# Rattus norvegicus Tmem222 – Transmembrane protein 222 [B0BNM0]

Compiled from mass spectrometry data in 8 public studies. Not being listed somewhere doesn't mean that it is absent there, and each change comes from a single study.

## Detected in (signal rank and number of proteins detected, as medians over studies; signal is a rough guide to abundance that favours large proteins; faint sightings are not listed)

medial amygdala | no. 3100 of 4500 (1 study)
glomerulus | no. 4100 of 6200 (1 study)
kidney tubules | no. 4000 of 5900 (1 study)
spinal cord | no. 4400 of 6900 (2 studies, 4200 to 4600)
hippocampus | no. 5200 of 8000 (3 studies, 3100 to 5700)
INS-1E cells | no. 6200 of 10000 (1 study)